Set1 complex component ash2 (ash2) in Schizosaccharomyces pombe

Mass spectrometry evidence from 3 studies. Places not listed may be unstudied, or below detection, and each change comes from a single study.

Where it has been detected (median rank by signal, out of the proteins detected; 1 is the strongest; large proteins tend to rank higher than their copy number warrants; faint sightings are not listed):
* cultured cells  no. 2400 of 3600 (1 study)

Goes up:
* culture medium of Schizosaccharomyces pombe cells grown in defined synthetic medium for 12 h; phosphate starvation for 12 h vs phosphate-replete medium: 3× (n=3)

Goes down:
* Schizosaccharomyces pombe whole-cell lysates; phosphate-free medium for 8 h vs before starvation: 1.4×
* Schizosaccharomyces pombe whole-cell lysates; phosphate-free medium for 12 h vs before starvation: 1.4×
* Schizosaccharomyces pombe whole-cell lysates; phosphate-free medium for 24 h vs before starvation: 1.5×